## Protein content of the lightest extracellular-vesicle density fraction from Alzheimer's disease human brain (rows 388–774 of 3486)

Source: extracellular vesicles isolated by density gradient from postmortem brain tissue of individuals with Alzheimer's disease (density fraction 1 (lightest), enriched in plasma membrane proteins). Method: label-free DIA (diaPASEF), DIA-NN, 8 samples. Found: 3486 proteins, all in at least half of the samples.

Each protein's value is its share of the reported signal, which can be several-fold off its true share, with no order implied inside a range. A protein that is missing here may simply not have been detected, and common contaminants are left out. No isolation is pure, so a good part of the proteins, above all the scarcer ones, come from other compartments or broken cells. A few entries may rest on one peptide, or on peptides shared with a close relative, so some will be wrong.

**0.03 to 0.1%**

ACOT7
ACTA1
ADD1
ALAD
ALDH1A1
AMPH
ARL8A/ARL8B
ATP6V1C1
ATP6V1D
CALB1/CALB2
CAPZA1
CAPZA2
CD200
CD44
CISD1
CKMT1A/CKMT2
CLDND1
CLIC1
CNRIP1
CNTFR
CRYL1
CRYZ
CYB5R3
CYFIP2
DPYSL4
EGFR
FABP5
FXYD1
GABRB1/GABRB3/GABRB2
GABRB3
GARS1
GGT7
GJA1
GLO1
GNAL/GNAS
GNPDA1/GNPDA2
GPX4
GSR
GSTM3
HRAS
HSPE1
HSPH1
IGLC2/IGLC3
ITGAV
KBTBD11
LAMP1
LGALS3
MAOA/MAOB
MAP1A
ME1
MRAS
MYH9/MYH10
NAPG
NAXE
NCDN
NCKAP1
NEGR1
NIF3L1
NRAS/KRAS
NSF
ORM1
PALM
PGLS
PGM2L1
PHGDH
PITHD1
PITPNA
PLCB1
PLEC
PPP2R1A
PRKCG/PRKCA
PSMA7
PTGDS
PYGM
RAB10
RAB35
RAB6B
RAC3/RAC1
RAN
SEPTIN5
SERPINA1
SH3BGRL3
SKP1
SLC4A1
SLC4A4
SLC7A11
SLC7A5
SLC7A8
SORD
ST13
STIP1
SV2C/SV2B
SYPL1
SYT7
TMEM178B
TMOD2
TPM3/TPM2/TPM1/…
TRAP1
UBE2N
UBE2V1/UBE2V2
UGP2
UPF2
VAMP1/VAMP2/VAMP3
VCAN
VDAC2
WARS1

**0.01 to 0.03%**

A2M
ABI1
ACADVL
ACTN1
ACTR2
ACTR3
ACYP1
ACYP2
ADAM10
AK1
AK3
AKR1A1
AKR7A2
ALDH1L1
ALDH5A1
ALDH6A1
ALPL
ANXA3
AP1G1
AP2S1
APRT
AQP1
ARHGDIA
ARPC2
ARPC5L
ASAH1
ATOX1
ATP1A4
ATP5F1B
ATP9A
BCAN
BLMH
BLVRA
BLVRB
C3
C4A/C4B
CACNA2D2
CADM2
CADM4
CALB2
CALR
CAMK2D
CAP1
CAPG
CAPN1
CAPS
CAT
CAV1
CCT2
CCT5
CCT7
CD38
CD63
CD82
CFL2
CHL1
CHP1
COL4A1/COL4A5
COPS6
CORO1C
COTL1
COX5B
CPE
CPM
CPNE2
CPNE4
CPNE9/CPNE5
CS
CSRP1
CTNND2
CYFIP1/CYFIP2
CYP2D6
DCHS2
DCLK1
DDAH2
DECR1
DLST
DTD1
DYNC1H1
EEF1G
EEF2
EIF6
ENDOD1
ENO3
ENOPH1
EPB41L3
ETFA
FABP7
FAH
FBXO2
FDFT1
FGB
FGG
FH
FHL1
FLNA
FMNL2
FMNL3/FMNL2
G6PD
GABRA1/GABRA5/GABRA3/…
GABRG2
GAMT
GANAB
GLIPR2
GLOD4
GLTP
GMPR2
GNA14/GNA11/GNAQ
GNAZ
GPRC5B
GPX1
GRHPR
GRIA2
GRIA3
GRIN1
GRM1
GRM2
GRM3
GRM5
GSS
GSTM5
GSTT1
GSTT2/GSTT2B
GYG1
H4C1
HADH
HDHD2
HEBP1
HINT3
HLA-B
HLA-H/HLA-A/HLA-C
HNRNPK
HPCA
HPX
HSP90B1
IAH1
ICAM1
IDH1
IDH2
IGKC
IGLON5
ISYNA1
ITGA2
ITGA6
ITGA7
ITGB2
ITGB4
JAM2
KATNAL2
KCNAB2
KCNMA1
KPNB1
LANCL2
LHPP
LRP1
LTA4H
MAP1LC3A
MAP1LC3B2/MAP1LC3B
MAP2K2/MAP2K1
MAP4
MAPRE3
MAT2A
MCTS1
MEAK7
MSN
MT-CO2
MT3
MYH10
NAXD
NCSTN
NDRG3
NECAB2
NECTIN1
NEU3
NHERF2
NIPSNAP1
NIPSNAP2
NQO2
NRCAM
OMG
OTUB1
OXR1
P2RX7
P4HB
PADI2
PAFAH1B1
PAFAH1B2
PAICS
PAK1
PBXIP1
PCYOX1
PDCD6
PEF1
PLPP3
PLXNA2/PLXNA4/PLXNA1
PMP2
PNPO
PON2
PPA1
PPP1CC/PPP1CA/PPP1CB
PPP1R7
PPT1
PRCP
PRDX5
PRKACA/PRKACB
PRKCB/PRKCA
PRNP
PRPSAP2
PRXL2A
PSMA2
PSMA6
PSMB1
PSMB3
PSMB4
PSMB5
PSMB8
PTGR1
PTGR2
PTPRS
PTPRZ1
PYGL/PYGB/PYGM
RAB18
RAB21
RAB3C
RAB4B
RAB8A
RABL6
RDX
RHOG
RPS15A
RRAS
RTN1
RTN3
S100A13
SCARB2
SCN2B
SDHA
SDHB
SEPTIN8
SEPTIN9
SERPINB1
SH3BGRL
SH3GL1/SH3GL2
SIRPB1/SIRPA
SLC12A5
SLC15A2
SLC16A1
SLC25A11
SLC30A1
SLC4A10
SLC4A8/SLC4A10
SLC6A11
SLC6A17
SMPD3
SNCG
SNRPD2
SUMO3/SUMO2
SUSD2
SVIP
TBC1D24
TCIRG1/ATP6V0A1/ATP6V0A4/…
TIPRL
TPP1
TPT1
TSPAN8
TTYH1
TUBA3C/TUBA3D/TUBA3E/…
TUBB2B
TXNL1
UBA1
UBA3
UBE2L3
UBE2V2
UQCRC2
USP14
VAT1L
VDAC1
VDAC3
WDR48
XPNPEP1
YWHAH